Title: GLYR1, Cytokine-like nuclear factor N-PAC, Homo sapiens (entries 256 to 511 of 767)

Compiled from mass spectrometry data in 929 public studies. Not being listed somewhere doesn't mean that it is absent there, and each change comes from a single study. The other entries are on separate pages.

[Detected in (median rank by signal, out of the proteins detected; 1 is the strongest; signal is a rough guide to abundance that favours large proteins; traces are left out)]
- urinary bladder | #2000 of 4600 (1 study)
- colorectal tumor | #2100 of 5100 (4 studies, 1700 to 2500)
- NLF cells | #1800 of 3600 (1 study)
- CCRF-CEM cells | #1800 of 3600 (1 study)
- HEK293T cells | #2200 of 5700 (35 studies, middle half 1700 to 2500)
- pancreas | #2300 of 6300 (2 studies, 1700 to 3000)
- PLB-985 cells | #2300 of 5900 (1 study)
- epidermis | #1500 of 2600 (1 study)
- NB4 cells | #2100 of 4900 (2 studies, 1800 to 2300)
- A549 cells (Homo sapiens with Human adenovirus C serotype 5) | #2200 of 5600 (1 study)
- MOLM-13 cells | #2300 of 5800 (3 studies, 1600 to 2600)
- SK-N-BE(2) cells | #2400 of 6600 (2 studies, 1800 to 3000)
- OE33 cells | #2000 of 4600 (2 studies, 1000 to 3000)
- EOL-1 cells | #2300 of 5900 (1 study)
- A431 cells | #2700 of 8000 (2 studies, 2200 to 3100)
- SKOV3-IP1 cells | #2400 of 6300 (1 study)
- organotypic epidermis | #2500 of 6700 (1 study)
- kidney cortex | #2000 of 4600 (2 studies, 2000 to 2100)
- HSB-2 cells | #1700 of 3300 (1 study)
- AGS cells | #2200 of 5300 (3 studies, 210 to 2200)
- luminal progenitor cells | #2300 of 5800 (1 study)
- Calu-3 cells (Homo sapiens with Severe acute respiratory syndrome coronavirus 2) | #2600 of 7400 (4 studies, 2400 to 2800)
- breast | #2400 of 6600 (2 studies, 1600 to 3300)
- OECM-1 cells | #2500 of 6700 (1 study)
- A375R cells | #2300 of 5600 (1 study)
- kidney tubular epithelial cells | #2900 of 9200 (1 study)
- activated CD4+ T cells | #1800 of 3400 (1 study)
- monocyte-derived macrophages | #2300 of 5700 (5 studies, 1000 to 3000)
- HMy2.C1R cells | #2700 of 7700 (1 study)
- HEL cells | #2200 of 5500 (1 study)
- U1 cells (Homo sapiens with Human immunodeficiency virus 1) | #2400 of 6400 (1 study)
- HEL92.1.7 cells | #2300 of 5800 (1 study)
- T-REx-293 cells | #2600 of 7100 (2 studies, 2300 to 2800)
- lung tumor | #2300 of 5700 (4 studies, 2000 to 3500)
- QH cells | #1800 of 3500 (1 study)
- HK-2 cells (Homo sapiens with Severe acute respiratory syndrome coronavirus 2) | #2000 of 4300 (1 study)
- brain endothelial cells | #2800 of 8500 (1 study)
- white matter | #2500 of 6900 (1 study)
- metastatic pancreatic ductal adenocarcinoma tumor | #2600 of 7000 (1 study)
- MOLT-16 cells | #1800 of 3400 (1 study)
- SIG-M5 cells | #2400 of 5800 (1 study)
- SD-1 cells | #2300 of 5700 (1 study)
- HL-60 cells | #2400 of 5800 (2 studies, 2100 to 2600)
- 451Lu cells | #2000 of 4000 (1 study)
- melanoma | #2700 of 7300 (1 study)
- cerebellum | #1900 of 3700 (4 studies, 1700 to 2300)
- LUHMES cells | #2100 of 4700 (2 studies, 2100 to 2200)
- aortic smooth muscle cells | #2300 of 5300 (1 study)
- A549-hACE2 cells | #2600 of 6700 (1 study)
- PSN1 cells | #2900 of 8900 (1 study)
- bone marrow stromal stem cells | #1900 of 3700 (1 study)
- soleus muscle | #2400 of 5800 (1 study)
- pancreatic neuroendocrine neoplasm | #2600 of 7000 (1 study)
- H4 cells | #2200 of 5100 (1 study)
- kidney endothelial cells | #2900 of 8500 (1 study)
- MM6 cells | #2400 of 5900 (1 study)
- colon organoids | #2700 of 7500 (1 study)
- dermal microvascular endothelial cells | #2600 of 6700 (2 studies, 1700 to 3400)
- KG-1a cells | #2400 of 6000 (1 study)
- Panc-1 cells | #2600 of 6600 (5 studies, 2300 to 3400)
- ARPE-19 cells | #2600 of 6600 (2 studies, 2500 to 2600)
- iPSC-derived macrophages | #2700 of 7200 (2 studies, 2400 to 2900)
- HPAF-II cells | #2200 of 4900 (1 study)
- KURAMOCHI cells | #2300 of 5100 (1 study)
- liver metastasis | #2700 of 7000 (1 study)
- A549-hACE2 cells (Homo sapiens with Severe acute respiratory syndrome coronavirus 2) | #2600 of 6700 (1 study)
- MCF-7 cells | #2400 of 5900 (23 studies, middle half 1600 to 2800)
- EBC-1 cells | #2700 of 7100 (1 study)
- low-grade serous ovarian cancer cells | #1900 of 3400 (1 study)
- SaOS-2 cells | #2700 of 7000 (1 study)
- K029A cells | #2600 of 6600 (1 study)
- SeAx cells | #1900 of 3500 (1 study)
- diffuse intrinsic pontine glioma cells | #1600 of 2600 (1 study)
- hTERT RPE-1 cells | #2700 of 7100 (3 studies, 2700 to 3300)
- 2102Ep cells | #1800 of 3200 (1 study)
- PEO1 cells | #2600 of 6300 (1 study)
- aortic endothelial cells | #3000 of 8600 (1 study)
- pericytes (Homo sapiens with Severe acute respiratory syndrome coronavirus 2) | #2600 of 6500 (1 study)
- MKL-1 cells (Homo sapiens with Merkel cell polyomavirus) | #2000 of 3900 (1 study)
- breast cell lines | #1600 of 2300 (1 study)
- JHOC-5 cells | #2700 of 6900 (2 studies, 2400 to 3000)
- LP-1 cells | #2900 of 8100 (1 study)
- AsPC-1 cells | #2400 of 5300 (2 studies, 1800 to 2900)
- esophagus | #2500 of 5900 (2 studies, 2200 to 2800)
- KG-1 cells | #2500 of 6000 (1 study)
- OCI-AML5 cells | #2500 of 5900 (1 study)
- pheochromocytoma cells | #2000 of 3600 (1 study)
- bone marrow mesenchymal stem cells | #2700 of 7100 (1 study)
- glioblastoma stem cells | #1600 of 2500 (1 study)
- CaOV3 cells | #2300 of 5000 (1 study)
- Mono-Mac-6 cells | #2500 of 6000 (1 study)
- HCCLM3 cells | #2500 of 5800 (1 study)
- AC16 cells (Homo sapiens with Severe acute respiratory syndrome coronavirus 2) | #2200 of 4400 (1 study)
- SK-N-SH cells (Homo sapiens with Severe acute respiratory syndrome coronavirus 2) | #2200 of 4600 (1 study)
- craniopharyngioma | #2000 of 3600 (1 study)
- SK-OV-3 cells | #2300 of 4800 (3 studies, 2200 to 2800)
- skin mast cells | #1800 of 2900 (1 study)
- DKFZ-BT66 cells | #2500 of 5700 (1 study)
- OV231 cells | #2800 of 7200 (1 study)
- MRC-5 cells | #2300 of 4700 (2 studies, 1400 to 3200)
- pericytes (Homo sapiens with Human immunodeficiency virus 1 with Severe acute respiratory syndrome coronavirus 2) | #2700 of 6500 (1 study)
- lung endothelial cells | #3100 of 8500 (1 study)
- brain organoids (Homo sapiens with Oropouche virus) | #2400 of 5200 (1 study)
- CHLA-266 cells | #1700 of 2700 (1 study)
- pancreatic tumor | #3000 of 8200 (2 studies, 3000 to 3100)
- cancer cell lines | #2800 of 6900 (2 studies, 1700 to 3900)
- lymphoblastoid cells | #2000 of 3600 (2 studies, 1800 to 2200)
- EGI-1 cells | #2600 of 5800 (1 study)
- iPSC-derived midbrain progenitor cells | #2700 of 6700 (1 study)
- ES-2 cells | #2300 of 4800 (1 study)
- U937 cells | #2600 of 6100 (4 studies, 1600 to 2900)
- JJN-3 cells | #3100 of 8400 (1 study)
- astrocytes (Homo sapiens with Human immunodeficiency virus 1 with Severe acute respiratory syndrome coronavirus 2) | #2500 of 5600 (1 study)
- C-28/I2 cells | #2100 of 3800 (1 study)
- OVSAHO cells | #2400 of 5000 (1 study)
- SUM159PT cells | #2500 of 5600 (5 studies, 990 to 2900)
- Kasumi-1 cells | #2600 of 5900 (1 study)
- NCI-H292 cells | #2600 of 6000 (1 study)
- midbrain organoids | #2700 of 6300 (1 study)
- iPS cells | #2100 of 3800 (4 studies, 1500 to 2200)
- NIH:OVCAR-3 cells | #2400 of 4900 (1 study)
- UT-7 cells | #2600 of 5900 (1 study)
- Hep3B2.1-7 cells | #2800 of 6600 (1 study)
- SNU-423 cells | #2800 of 6600 (1 study)
- bronchial epithelial cells | #2300 of 4600 (2 studies, 1700 to 2900)
- SW480 cells | #2900 of 6900 (7 studies, 1900 to 3700)
- glioblastoma cells | #2800 of 6800 (4 studies, 1400 to 4700)
- DAOY cells | #2900 of 7000 (1 study)
- tonsil | #2400 of 5000 (1 study)
- bladder cancer cell lines | #2400 of 4900 (1 study)
- umbilical vein endothelial cells | #2600 of 5600 (4 studies, 1800 to 3300)
- liver endothelial cells | #3200 of 8400 (1 study)
- transplanted colon organoids | #2400 of 4700 (1 study)
- NCI-H2030 cells | #2600 of 5600 (2 studies, 2300 to 2900)
- testis | #2600 of 5700 (1 study)
- jejunal enterocytes | #2700 of 6200 (1 study)
- LM3 cells | #2500 of 5300 (1 study)
- iPSC-derived myoblasts | #2600 of 5700 (1 study)
- SW1463 cells | #3200 of 8600 (1 study)
- colon mucosa | #2300 of 4200 (3 studies, 2100 to 2800)
- myotubes | #2400 of 4800 (1 study)
- granulosa cells | #2500 of 5200 (2 studies, 2300 to 2800)
- MDA-MB-231 cells | #2600 of 5700 (21 studies, middle half 2000 to 2900)
- pancreatic islets | #2500 of 5200 (2 studies, 2300 to 2700)
- HaCaT cells (Homo sapiens with Human alphaherpesvirus 1) | #2700 of 5800 (1 study)
- cartilage chondrocytes | #2000 of 3100 (1 study)
- HFF-1 cells (Homo sapiens with Human betaherpesvirus 5) | #2500 of 5100 (1 study)
- HEK293 Flp-In cells | #3200 of 8400 (1 study)
- BT-549 cells | #3000 of 7000 (3 studies, 2900 to 3300)
- enteroids | #2800 of 6300 (1 study)
- RS4;11 cells | #2700 of 5800 (1 study)
- teratoma | #2100 of 3400 (1 study)
- cardiac endothelial cells | #3300 of 8400 (1 study)
- mesenchymal stem cells | #3000 of 6900 (2 studies, 2500 to 3500)
- Caco-2 cells | #2600 of 5200 (5 studies, 900 to 3500)
- internal thoracic artery endothelial cells | #2000 of 3000 (1 study)
- jejunal mucosa | #2900 of 6400 (1 study)
- ovarian carcinoma | #2400 of 4400 (1 study)
- SET-2 cells | #2800 of 5900 (1 study)
- oral squamous cell carcinoma | #2500 of 4600 (1 study)
- A1847 cells | #2400 of 4400 (1 study)
- Caco-2 cells (Homo sapiens with Severe acute respiratory syndrome coronavirus 2) | #2600 of 5100 (4 studies, 2100 to 2900)
- heart | #1900 of 2800 (1 study)
- astrocytes | #2700 of 5600 (1 study)
- SCaBER cells | #2700 of 5400 (1 study)
- LM2 cells | #3100 of 7400 (1 study)
- A549 cells | #2900 of 6500 (22 studies, middle half 2300 to 3300)
- colorectal adenoma | #2600 of 5200 (2 studies, 2000 to 3200)
- Expi293F cells | #2100 of 3400 (1 study)
- Ishikawa cells | #3000 of 6800 (1 study)
- synovial fibroblasts | #2800 of 6000 (1 study)
- skin | #2500 of 4700 (5 studies, 1800 to 2800)
- placental villi (Homo sapiens with Zika virus) | #2100 of 3200 (1 study)
- PC-3 cells | #3000 of 6600 (8 studies, middle half 2700 to 3500)
- trophoblast stem cells | #2700 of 5200 (2 studies, 2600 to 2700)
- iPSC-derived astrocytes | #3000 of 6800 (4 studies, 1600 to 4400)
- dermal fibroblasts | #2900 of 6200 (4 studies, 2300 to 4000)
- ERα-CALUX cells | #2500 of 4700 (1 study)
- monocyte-derived mature dendritic cells (Homo sapiens with Human alphaherpesvirus 1) | #2300 of 3900 (1 study)
- HepG2 cells | #3000 of 6400 (18 studies, middle half 2100 to 3100)
- astrocytes (Homo sapiens with Severe acute respiratory syndrome coronavirus 2) | #2800 of 5600 (1 study)
- temporal cortex | #2600 of 4800 (2 studies, 2400 to 2800)
- endometrium | #2300 of 4000 (1 study)
- head and neck squamous cell carcinoma tumor | #3600 of 9200 (1 study)
- liver sinusoidal endothelial cells | #3100 of 6800 (1 study)
- MIA PaCa-2 cells | #2900 of 6100 (8 studies, middle half 2600 to 3100)
- liver | #2600 of 4900 (12 studies, middle half 2100 to 3000)
- NCI-H1650 cells | #2200 of 3300 (1 study)
- LNCaP cells | #3000 of 6300 (5 studies, 810 to 3200)
- WaGa cells (Homo sapiens with Merkel cell polyomavirus) | #2400 of 4200 (1 study)
- intestinal organoid monolayers (Homo sapiens with microbial community) | #3000 of 6300 (1 study)
- WM239A cells | #3200 of 7200 (1 study)
- foreskin fibroblasts | #2700 of 5100 (2 studies, 2000 to 3400)
- A431/CCKBR cells | #2200 of 3500 (1 study)
- osteoblasts | #3200 of 7100 (1 study)
- SW1990 cells | #3200 of 7000 (1 study)
- AC16 cells | #3100 of 6500 (2 studies, 3000 to 3100)
- fibroblasts (Homo sapiens with human cytomegalovirus) | #3100 of 6600 (1 study)
- OCI-AML3 cells | #2500 of 4300 (3 studies, 2100 to 2900)
- CuFi-5 cells | #2300 of 3700 (1 study)
- adipose tissue mast cells | #2100 of 3000 (1 study)
- hESC-derived organoids | #3200 of 7200 (1 study)
- differentiated neurons | #2200 of 3200 (1 study)
- vertebra | #2900 of 5700 (1 study)
- OMM2.5 cells | #2200 of 3400 (1 study)
- paraganglioma | #2300 of 3500 (1 study)
- glioblastoma tumor | #2200 of 3100 (1 study)
- BeWo b30 cells | #2400 of 4000 (1 study)
- placental villi | #2200 of 3200 (1 study)
- HCT116 cells | #3200 of 6700 (17 studies, middle half 3000 to 3600)
- cerebral cortex | #3000 of 6200 (2 studies, 2700 to 3400)
- colon goblet cells | #3200 of 6800 (1 study)
- AMO-1 cells | #2800 of 5300 (1 study)
- left ventricle | #3100 of 6100 (2 studies, 3000 to 3100)
- HPAC cells | #3100 of 6100 (1 study)
- RPE-1 cells | #2600 of 4600 (1 study)
- honeycomb cyst airway | #2300 of 3500 (1 study)
- stratum corneum | #2300 of 3500 (1 study)
- blood outgrowth endothelial cells | #3600 of 8300 (1 study)
- BJ-5ta cells | #3200 of 6400 (1 study)
- cholangiocytes | #3400 of 7500 (1 study)
- Panc 10.05 cells | #2900 of 5500 (1 study)
- iPSC-derived endothelial cells | #3300 of 6700 (1 study)
- MEG-01 cells | #3400 of 7300 (2 studies)
- ACHN cells | #2300 of 3400 (1 study)
- MelJuSo cells | #2800 of 5000 (2 studies, 2100 to 3500)
- macrophages | #2500 of 3900 (1 study)
- skin fibroblasts | #2600 of 4100 (4 studies, 2300 to 4500)
- prefrontal cortex | #3700 of 8500 (1 study)
- brain | #2900 of 5100 (3 studies, 2600 to 2900)
- lung microvascular endothelial cells | #2700 of 4600 (1 study)
- HepAD38 cells | #2700 of 4400 (1 study)
- A549 cells (Homo sapiens with Severe acute respiratory syndrome coronavirus 2) | #3100 of 6000 (2 studies, 3000 to 3300)
- cultured breast cell line | #3400 of 6900 (1 study)
- coronary artery endothelial cells | #2800 of 4800 (2 studies, 2600 to 3000)
- synovial membrane | #3400 of 7000 (1 study)
- high-grade glioma | #2700 of 4600 (1 study)
- pelvis | #3000 of 5400 (1 study)
- intestinal epithelial cell monolayers | #3000 of 5500 (1 study)
- bone marrow mesenchymal stromal cells | #3100 of 5800 (1 study)
- U-87 MG cells | #3600 of 7900 (2 studies, 3300 to 4000)
- colon cancer cells | #3200 of 6100 (1 study)
- BT40 cells | #2800 of 4600 (1 study)
- GAMG cells | #3400 of 7000 (2 studies, 3100 to 3800)
- heart left ventricle | #3400 of 6800 (2 studies, 3300 to 3400)
- cancer-associated fibroblasts | #3400 of 6700 (2 studies, 2400 to 4400)
- right atrial appendage | #2600 of 3900 (1 study)
- DKFZ-BT40 cells | #3100 of 5600 (1 study)
- proximal tubular epithelial cells | #3300 of 6400 (1 study)
- SW480 and SW620 cells | #2500 of 3700 (1 study)
- brain microvascular endothelial cells | #3000 of 5100 (4 studies, 2700 to 3400)
- HPNE cells | #2900 of 4900 (1 study)
- bronchial epithelial cells (Homo sapiens with Severe acute respiratory syndrome coronavirus 2) | #3000 of 5400 (1 study)
- ChiPS4 cells | #2600 of 3900 (1 study)
- exocrine pancreas parenchyma | #3200 of 5900 (1 study)
- occipital cortex | #2600 of 3800 (1 study)